**Oryctolagus cuniculus DLAT Acetyltransferase component of pyruvate dehydrogenase complex [G1T9S4]**

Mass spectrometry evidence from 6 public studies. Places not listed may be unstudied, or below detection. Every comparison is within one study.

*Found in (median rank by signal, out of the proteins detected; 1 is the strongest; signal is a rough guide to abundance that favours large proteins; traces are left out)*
  heart left ventricle: no. 160 of 4300 (1 study)
  liver: no. 430 of 800 (2 studies, 410 to 450)
  liver (Oryctolagus cuniculus with Rabbit haemorrhagic disease virus): no. 690 of 1200 (1 study)

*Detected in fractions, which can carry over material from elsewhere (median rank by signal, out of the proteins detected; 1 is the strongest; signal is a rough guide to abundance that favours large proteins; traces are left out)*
  brain, extracellular vesicles: no. 120 of 1600 (1 study)
  sperm, membranes: no. 190 of 680 (1 study)